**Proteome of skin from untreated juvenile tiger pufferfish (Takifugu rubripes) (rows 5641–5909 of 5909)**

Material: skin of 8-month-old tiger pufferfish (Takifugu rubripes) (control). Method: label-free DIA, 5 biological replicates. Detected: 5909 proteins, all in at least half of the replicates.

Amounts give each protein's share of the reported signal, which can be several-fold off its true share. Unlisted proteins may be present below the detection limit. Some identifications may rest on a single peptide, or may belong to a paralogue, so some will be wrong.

| rank | gene or accession | protein | share (ppm) |
| --- | --- | --- | --- |
| 5641 | ipo11 | Importin 11 | 2 |
| 5642 | LOC101070379 | FYN-binding protein 1-like | 2 |
| 5643 | DARS2 | Aspartyl-tRNA synthetase 2, mitochondrial | 2 |
| 5644 | retreg1 | Reticulophagy regulator 1 | 2 |
| 5645 | A0A674NWS0 | glucuronosyltransferase | 1.9 |
| 5646 | LOC101067918 | FUN14 domain containing 1 | 1.9 |
| 5647 | DMXL1 | Dmx like 1 | 1.9 |
| 5648 | H2SD43 | BRMS1 like transcriptional repressor b | 1.9 |
| 5649 | LOC105418548 | Anoctamin | 1.9 |
| 5650 | SYP | Synaptophysin | 1.9 |
| 5651 | A0A3B5KAQ0 | Cadherin domain-containing protein | 1.9 |
| 5652 | A0A674MBI0 | Peter pan homolog | 1.9 |
| 5653 | LOC101071388 | Semaphorin-4E-like | 1.9 |
| 5654 | rngtt | mRNA-capping enzyme | 1.9 |
| 5655 | A0A674MT11 | AIG1-type G domain-containing protein | 1.9 |
| 5656 | MYO1E | Myosin IE | 1.9 |
| 5657 | acad11 | Acyl-CoA dehydrogenase family member 11 | 1.9 |
| 5658 | med30 | Mediator of RNA polymerase II transcription subunit 30 | 1.9 |
| 5659 | dok1 | Docking protein 1 | 1.9 |
| 5660 | vps41 | Vacuolar protein sorting-associated protein 41 homolog | 1.9 |
| 5661 | ncapg | Non-SMC condensin I complex subunit G | 1.9 |
| 5662 | A0A3B5JYJ4 | NADH:ubiquinone oxidoreductase subunit A4 | 1.9 |
| 5663 | A0A674N5V1 | protein-tyrosine-phosphatase | 1.9 |
| 5664 | LOC101064467 | Perforin-1-like | 1.9 |
| 5665 | sin3b | SIN3 transcription regulator family member B | 1.9 |
| 5666 | dab2ip | DAB2 interacting protein | 1.9 |
| 5667 | bspry | B-box and SPRY domain containing | 1.9 |
| 5668 | A0A674N2B5 | U6 small nuclear RNA (adenine-(43)-N(6))-methyltransferase | 1.8 |
| 5669 | CUX1 | Protein CASP | 1.8 |
| 5670 | magi1 | Membrane associated guanylate kinase, WW and PDZ domain containing 1 | 1.8 |
| 5671 | A0A674NGK2 | Cytoplasmic FMR1 interacting protein 2 | 1.8 |
| 5672 | gtf2e1 | General transcription factor IIE subunit 1 | 1.8 |
| 5673 | ASF1B | Histone chaperone asf1b-B | 1.8 |
| 5674 | A0A674M9Z0 | cGMP-dependent protein kinase | 1.8 |
| 5675 | A0A674MFP0 | Choline transporter-like protein | 1.8 |
| 5676 | UTP20 | UTP20 small subunit processome component | 1.8 |
| 5677 | LOC101068426 | threonine--tRNA ligase | 1.8 |
| 5678 | MED4 | Mediator of RNA polymerase II transcription subunit 4 | 1.8 |
| 5679 | sh2d5 | SH2 domain containing 5 | 1.8 |
| 5680 | A0A674MG57 | Diacylglycerol kinase | 1.8 |
| 5681 | A0A674NTI6 | Protein rogdi homolog | 1.8 |
| 5682 | krit1 | KRIT1 ankyrin repeat containing | 1.8 |
| 5683 | ppp1r37 | Protein phosphatase 1 regulatory subunit 37 | 1.8 |
| 5684 | ube4b | Ubiquitination factor E4B | 1.8 |
| 5685 | A0A3B5K7V2 | Acylphosphatase | 1.8 |
| 5686 | LIAS | Lipoyl synthase, mitochondrial | 1.8 |
| 5687 | ppp1r10 | Serine/threonine-protein phosphatase 1 regulatory subunit 10 | 1.8 |
| 5688 | smpd2 | sphingomyelin phosphodiesterase | 1.8 |
| 5689 | IREB2 | Iron-responsive element-binding protein 2 | 1.8 |
| 5690 | TATDN3 | Putative deoxyribonuclease TATDN3 | 1.8 |
| 5691 | LOC115252326 | Protein FAM196B | 1.8 |
| 5692 | A0A674NW36 | Cyclin-dependent kinase 7 | 1.8 |
| 5693 | A0A674P9P9 | Elongator complex protein 5 | 1.8 |
| 5694 | DCAF1 | DDB1 and CUL4 associated factor 1 | 1.7 |
| 5695 | ptpmt1 | Protein tyrosine phosphatase mitochondrial 1 | 1.7 |
| 5696 | trnt1 | tRNA nucleotidyl transferase, CCA-adding, 1 | 1.7 |
| 5697 | usf2 | Upstream transcription factor 2, c-fos interacting | 1.7 |
| 5698 | ZBTB7C2 | Zinc finger and BTB domain containing 7A | 1.7 |
| 5699 | LOC101064354 | Transducin-like enhancer protein 4 | 1.7 |
| 5700 | skap2 | Src kinase-associated phosphoprotein 2 | 1.7 |
| 5701 | RECK | Reversion inducing cysteine rich protein with kazal motifs | 1.7 |
| 5702 | H2TEX1 | DnaJ heat shock protein family (Hsp40) member B6a | 1.7 |
| 5703 | cobl | Cordon-bleu WH2 repeat protein | 1.7 |
| 5704 | A0A674MLD7 | Unconventional myosin-Id | 1.7 |
| 5705 | PHOSPHO1 | Phosphoethanolamine/phosphocholine phosphatase 1 | 1.7 |
| 5706 | LOC101068223 | Cytochrome c oxidase assembly protein COX20, mitochondrial | 1.7 |
| 5707 | ECM2 | Extracellular matrix protein 2 | 1.7 |
| 5708 | NCDN | Neurochondrin | 1.7 |
| 5709 | LOC105418106 | Macrophage mannose receptor 1-like | 1.7 |
| 5710 | fndc3b | Fibronectin type III domain containing 3B | 1.7 |
| 5711 | DPY19L4 | Dpy-19 like 4 | 1.7 |
| 5712 | LOC101080082 | Phosphatidate cytidylyltransferase | 1.6 |
| 5713 | CPD | Carboxypeptidase D | 1.6 |
| 5714 | snx24 | Sorting nexin 24 | 1.6 |
| 5715 | RNF207 | RING finger protein 207 | 1.6 |
| 5716 | CDK2AP1 | Cyclin dependent kinase 2 associated protein 1 | 1.6 |
| 5717 | mvb12a | Multivesicular body subunit 12A | 1.6 |
| 5718 | LOC115250403 | Transmembrane protein 79b | 1.6 |
| 5719 | cutc | Copper homeostasis protein cutC homolog | 1.6 |
| 5720 | edc3 | Enhancer of mRNA-decapping protein 3 | 1.6 |
| 5721 | LOC115251215 | Serine/threonine-protein kinase RIO3 | 1.6 |
| 5722 | LOC101066702 | 6-phosphofructo-2-kinase/fructose-2,6-bisphosphatase-like | 1.6 |
| 5723 | A0A674PEV8 | 60S ribosomal export protein NMD3 | 1.6 |
| 5724 | fdps | Farnesyl pyrophosphate synthase | 1.6 |
| 5725 | ncam1 | Neural cell adhesion molecule 1 | 1.6 |
| 5726 | dram2 | DNA damage regulated autophagy modulator 2 | 1.6 |
| 5727 | FAM167B | Protein FAM167A | 1.6 |
| 5728 | A0A674PFZ4 | Solute carrier family 4 member 11 | 1.6 |
| 5729 | LOC101078974 | VPS8 subunit of CORVET complex | 1.6 |
| 5730 | RASEF | RAS and EF-hand domain containing | 1.5 |
| 5731 | LOC101067334 | Protein disulfide-isomerase | 1.5 |
| 5732 | LOC101075302 | Rho-related GTP-binding protein RhoF-like | 1.5 |
| 5733 | LOC101062407 | FH2 domain-containing protein 1-like | 1.5 |
| 5734 | H2SBB8 | MYC-associated zinc finger protein a (purine-binding transcription factor) | 1.5 |
| 5735 | scarf2 | Scavenger receptor class F member 2 | 1.5 |
| 5736 | INTS1 | Integrator complex subunit 1 | 1.5 |
| 5737 | MME | Neprilysin | 1.5 |
| 5738 | PPIG | peptidylprolyl isomerase | 1.5 |
| 5739 | ARID1A | AT-rich interactive domain-containing protein 1A-like | 1.5 |
| 5740 | pex19 | Peroxisomal biogenesis factor 19 | 1.5 |
| 5741 | LOC105417048 | Si:dkeyp-97b10.3 | 1.5 |
| 5742 | dph1 | 2-(3-amino-3-carboxypropyl)histidine synthase subunit 1 | 1.5 |
| 5743 | TH | Tyrosine hydroxylase | 1.5 |
| 5744 | sgsm3 | RUN and TBC1 domain-containing protein 3 | 1.5 |
| 5745 | plcxd3 | Phosphatidylinositol specific phospholipase C X domain containing 3 | 1.5 |
| 5746 | tmem177 | Transmembrane protein 177 | 1.5 |
| 5747 | heca | Hdc homolog, cell cycle regulator | 1.5 |
| 5748 | abcb6 | ATP-binding cassette sub-family B member 6 | 1.5 |
| 5749 | gxylt2 | UDP-D-xylose:beta-D-glucoside alpha-1,3-D-xylosyltransferase | 1.5 |
| 5750 | A0A3B5K4T8 | Uncharacterized protein | 1.4 |
| 5751 | A0A674M9X2 | VLIG-type G domain-containing protein | 1.4 |
| 5752 | nabp1 | SOSS complex subunit B2 | 1.4 |
| 5753 | yif1a | Protein YIF1 | 1.4 |
| 5754 | A0A674MZ49 | G protein-coupled receptor kinase interacting ArfGAP 2b | 1.4 |
| 5755 | si:ch211-262h13.5 | Si:ch211-262h13.5 | 1.4 |
| 5756 | A0A674NWT9 | G protein pathway suppressor 2 | 1.4 |
| 5757 | LOC101074995 | alpha-1,6-mannosyl-glycoprotein 6-beta-N-acetylglucosaminyltransferase | 1.4 |
| 5758 | bpgm | Phosphoglycerate mutase | 1.4 |
| 5759 | paxip1 | PAX-interacting protein 1 | 1.4 |
| 5760 | A0A674M9Q9 | DNA helicase | 1.4 |
| 5761 | LOC101066979 | Ribonucleoside-diphosphate reductase subunit M2 | 1.4 |
| 5762 | SLC4A4 | Anion exchange protein | 1.4 |
| 5763 | utp25 | U3 small nucleolar RNA-associated protein 25 homolog | 1.4 |
| 5764 | EDEM3 | alpha-1,2-Mannosidase | 1.4 |
| 5765 | LOC105417150 | E3 ubiquitin-protein ligase BRE1A-like | 1.4 |
| 5766 | nkiras2 | NF-kappa-B inhibitor-interacting Ras-like protein 2 | 1.3 |
| 5767 | rpp14 | Ribonuclease P/MRP 14 subunit | 1.3 |
| 5768 | cnnm3 | Metal transporter | 1.3 |
| 5769 | LOC101064111 | Epithelial splicing regulatory protein 2 | 1.3 |
| 5770 | fkbp8 | peptidylprolyl isomerase | 1.3 |
| 5771 | MYO18A | Myosin XVIIIAa | 1.3 |
| 5772 | tox4 | TOX high mobility group box family member 4 | 1.3 |
| 5773 | adprhl2 | ADP-ribosylhydrolase ARH3 | 1.3 |
| 5774 | A0A674MEP4 | CCHC-type zinc finger, nucleic acid binding protein a | 1.3 |
| 5775 | LOC101073636 | NAD(+) kinase | 1.3 |
| 5776 | LOC101067100 | Complex III subunit 9 | 1.3 |
| 5777 | A0A674NXQ4 | Major facilitator superfamily domain containing 10 | 1.3 |
| 5778 | A0A674MAV7 | Zinc finger, SWIM-type containing 8 | 1.3 |
| 5779 | GOSR1 | Golgi SNAP receptor complex member 1 | 1.3 |
| 5780 | A0A674PL40 | Integrin, alpha 9 | 1.3 |
| 5781 | A0A674MQ17 | Apolipoprotein L domain containing 1a | 1.3 |
| 5782 | robo1 | Roundabout guidance receptor 1 | 1.3 |
| 5783 | LOC101073734 | RAC-gamma serine/threonine-protein kinase | 1.3 |
| 5784 | LOC101071908 | fructose-2,6-bisphosphate 2-phosphatase | 1.3 |
| 5785 | LOC101076166 | Uncharacterized LOC101076166 | 1.2 |
| 5786 | acp7 | Purple acid phosphatase | 1.2 |
| 5787 | plcd3 | Phosphoinositide phospholipase C | 1.2 |
| 5788 | ITFG1 | Integrin alpha FG-GAP repeat containing 1 | 1.2 |
| 5789 | rc3h1 | RING-type E3 ubiquitin transferase | 1.2 |
| 5790 | LOC101064069 | Cytochrome P450 2F2-like | 1.2 |
| 5791 | mtif3 | Mitochondrial translational initiation factor 3 | 1.2 |
| 5792 | A0A674N7M3 | WW domain-containing oxidoreductase | 1.2 |
| 5793 | stk11ip | Serine/threonine-protein kinase 11-interacting protein | 1.2 |
| 5794 | LOC115247216 | Cilia- and flagella-associated protein 251-like | 1.2 |
| 5795 | mlf2 | Myeloid leukemia factor 2 | 1.2 |
| 5796 | LOC101071373 | Fibroblast growth factor | 1.2 |
| 5797 | ankrd49 | Ankyrin repeat domain 49 | 1.2 |
| 5798 | TRPM3 | Transient receptor potential cation channel subfamily M member 3-like | 1.2 |
| 5799 | tgf-beta1 | Transforming growth factor beta | 1.2 |
| 5800 | ing5 | Inhibitor of growth family member 5 | 1.2 |
| 5801 | ddx54 | RNA helicase | 1.2 |
| 5802 | mta3 | Metastasis associated 1 family member 3 | 1.2 |
| 5803 | elp6 | Elongator complex protein 6 | 1.2 |
| 5804 | IFT27 | Intraflagellar transport 27 | 1.1 |
| 5805 | A0A674N0B2 | RHD domain-containing protein | 1.1 |
| 5806 | A0A674MJ56 | mitogen-activated protein kinase kinase | 1.1 |
| 5807 | LOC101069992 | Cytochrome b5-like | 1.1 |
| 5808 | VAV3 | Vav guanine nucleotide exchange factor 3 | 1.1 |
| 5809 | LOC101073356 | BLOC-1-related complex subunit 7 | 1.1 |
| 5810 | LOC101063458 | non-specific serine/threonine protein kinase | 1.1 |
| 5811 | tbc1d8b | TBC1 domain family member 8B | 1.1 |
| 5812 | cebpz | CCAAT enhancer binding protein zeta | 1.1 |
| 5813 | LOC101071806 | Frizzled class receptor 7b | 1.1 |
| 5814 | etfrf1 | Electron transfer flavoprotein regulatory factor 1 | 1.1 |
| 5815 | agtpbp1 | Cytosolic carboxypeptidase 1 | 1.1 |
| 5816 | LOC101069338 | Acyltransferase | 1.1 |
| 5817 | LOC101063381 | Vitamin D3 receptor A | 1.1 |
| 5818 | alg11 | GDP-Man:Man(3)GlcNAc(2)-PP-Dol alpha-1,2-mannosyltransferase | 1.1 |
| 5819 | zdhhc13 | Palmitoyltransferase | 1.1 |
| 5820 | LOC101075237 | CXADR-like membrane protein | 1.1 |
| 5821 | dnajc17 | DnaJ heat shock protein family (Hsp40) member C17 | 1.1 |
| 5822 | AGAP1 | Arf-GAP with GTPase, ANK repeat and PH domain-containing protein 1 | 1 |
| 5823 | ehhadh | Peroxisomal bifunctional enzyme | 1 |
| 5824 | dio1 | Iodothyronine deiodinase | 1 |
| 5825 | CDK19 | Cyclin-dependent kinase 8 | 1 |
| 5826 | PIGO | GPI ethanolamine phosphate transferase 3 | 1 |
| 5827 | LOC101062154 | Synembryn | 1 |
| 5828 | LOC101066972 | Transporter | 1 |
| 5829 | A0A3B5K413 | Chromobox 1 | 0.99 |
| 5830 | pias4a | Protein inhibitor of activated STAT, 4a | 0.99 |
| 5831 | LOC101068730 | Vang-like protein | 0.99 |
| 5832 | ica1l | Islet cell autoantigen 1 like | 0.98 |
| 5833 | SLC36A1 | Proton-coupled amino acid transporter 1-like | 0.97 |
| 5834 | irak1 | non-specific serine/threonine protein kinase | 0.97 |
| 5835 | rbm5 | RNA binding motif protein 5 | 0.97 |
| 5836 | si:ch73-71d17.2 | RPA-related protein RADX-like | 0.96 |
| 5837 | rflna | Refilin A | 0.96 |
| 5838 | yeats4 | YEATS domain containing 4 | 0.96 |
| 5839 | METTL1 | tRNA (guanine-N(7)-)-methyltransferase | 0.96 |
| 5840 | A0A3B5KPI2 | TEA domain family member 3 b | 0.96 |
| 5841 | ankrd16 | Ankyrin repeat domain 16 | 0.95 |
| 5842 | A0A674MQN2 | ADP-ribosylation factor-related protein 1 | 0.95 |
| 5843 | LOC101066088 | Beta-1,4-galactosyltransferase | 0.95 |
| 5844 | A0A674MLC8 | Ankyrin repeat and sterile alpha motif domain containing 1Ab | 0.94 |
| 5845 | MADD | MAP kinase-activating death domain protein | 0.94 |
| 5846 | COQ8A | Atypical kinase COQ8A, mitochondrial | 0.91 |
| 5847 | lep | Leptin | 0.9 |
| 5848 | rif1 | Replication timing regulatory factor 1 | 0.89 |
| 5849 | FAM89A | Protein FAM89A-like | 0.88 |
| 5850 | LOC101067257 | Ras-related GTP-binding protein | 0.87 |
| 5851 | LOC101079404 | D-threo-3-hydroxyaspartate dehydratase-like | 0.87 |
| 5852 | H2T3K8 | RRM domain-containing protein | 0.87 |
| 5853 | FBLN7 | Fibulin 7 | 0.87 |
| 5854 | PIK3CB | phosphatidylinositol-4,5-bisphosphate 3-kinase | 0.85 |
| 5855 | slc2a11l | Solute carrier family 2 member 11, like | 0.85 |
| 5856 | rfc1 | Replication factor C subunit 1 | 0.84 |
| 5857 | rubcn | Rubicon autophagy regulator | 0.83 |
| 5858 | noc2l | NOC2 like nucleolar associated transcriptional repressor | 0.83 |
| 5859 | mrpl4 | Large ribosomal subunit protein uL4m | 0.82 |
| 5860 | gnl2 | Nucleolar GTP-binding protein 2 | 0.82 |
| 5861 | ARFGEF2 | Brefeldin A-inhibited guanine nucleotide-exchange protein 2-like | 0.81 |
| 5862 | nol10 | Nucleolar protein 10 | 0.81 |
| 5863 | zdhhc3 | Palmitoyltransferase | 0.81 |
| 5864 | DGKZ | Diacylglycerol kinase | 0.8 |
| 5865 | sncb | Beta-synuclein | 0.79 |
| 5866 | fdx2 | Ferredoxin-2, mitochondrial | 0.77 |
| 5867 | PCLO | Piccolo presynaptic cytomatrix protein a | 0.76 |
| 5868 | nrap | Nebulin related anchoring protein | 0.73 |
| 5869 | RALGAPA1 | Ral GTPase activating protein, alpha subunit 1 (catalytic) | 0.73 |
| 5870 | A0A674MTL8 | SH3 domain-containing protein | 0.73 |
| 5871 | polr3a | DNA-directed RNA polymerase subunit | 0.72 |
| 5872 | DNAJC5 | DnaJ homolog subfamily C member 5 | 0.71 |
| 5873 | LOC101067915 | L3MBTL histone methyl-lysine binding protein 3 | 0.71 |
| 5874 | nrbp2 | Nuclear receptor binding protein 2 | 0.7 |
| 5875 | ccdc28a | Coiled-coil domain containing 28A | 0.69 |
| 5876 | LOC101069976 | Sterol 26-hydroxylase, mitochondrial-like | 0.68 |
| 5877 | castor2 | Cytosolic arginine sensor for mTORC1 subunit 2 | 0.66 |
| 5878 | GCC2 | GRIP and coiled-coil domain containing 2 | 0.66 |
| 5879 | A0A674MAH5 | Solute carrier family 35 member B1 | 0.64 |
| 5880 | LOC105419262 | Olfactomedin-4-like | 0.64 |
| 5881 | GATB | Glutamyl-tRNA(Gln) amidotransferase subunit B, mitochondrial | 0.63 |
| 5882 | ANK1 | Ankyrin 1 | 0.62 |
| 5883 | DDX24 | ATP-dependent RNA helicase | 0.6 |
| 5884 | LOC101064865 | Remodeling and spacing factor 1b, tandem duplicate 1 | 0.6 |
| 5885 | LOC101064709 | Beta-soluble NSF attachment protein-like | 0.59 |
| 5886 | LOC101069230 | Prostacyclin synthase | 0.59 |
| 5887 | LOC105416724 | C-Jun-amino-terminal kinase-interacting protein 4-like | 0.58 |
| 5888 | card11 | Caspase recruitment domain family member 11 | 0.57 |
| 5889 | KPNA1 | Importin subunit alpha | 0.57 |
| 5890 | CYP4F8 | Cytochrome P450 family 4 subfamily F member 8 | 0.56 |
| 5891 | leprot | Leptin receptor gene-related protein | 0.55 |
| 5892 | LOC101072250 | phosphatidylinositol-3,4-bisphosphate 4-phosphatase | 0.54 |
| 5893 | XDH | Xanthine dehydrogenase/oxidase | 0.53 |
| 5894 | RALGAPB | Ral GTPase activating protein non-catalytic beta subunit | 0.51 |
| 5895 | KCNA3 | Potassium voltage-gated channel subfamily A member 3-like | 0.51 |
| 5896 | pptc7 | Protein phosphatase | 0.51 |
| 5897 | RICTOR | RPTOR independent companion of MTOR complex 2 | 0.47 |
| 5898 | unc93b1 | Unc-93 homolog B1, TLR signaling regulator | 0.42 |
| 5899 | LOC101072748 | AFG1-like ATPase | 0.42 |
| 5900 | LOC101078869 | Arrestin domain-containing protein 1 | 0.42 |
| 5901 | heatr6 | HEAT repeat-containing protein 6 | 0.41 |
| 5902 | GGT7 | Glutathione hydrolase | 0.37 |
| 5903 | nbn | Nibrin | 0.36 |
| 5904 | mif4gd | MIF4G domain containing | 0.36 |
| 5905 | DDHD2 | DDHD domain containing 2 | 0.35 |
| 5906 | klhl18 | Kelch-like family member 18 | 0.35 |
| 5907 | PHIP | Pleckstrin homology domain interacting protein | 0.34 |
| 5908 | POLR3B | DNA-directed RNA polymerase subunit beta | 0.25 |
| 5909 | parvg | Parvin, gamma | 0.22 |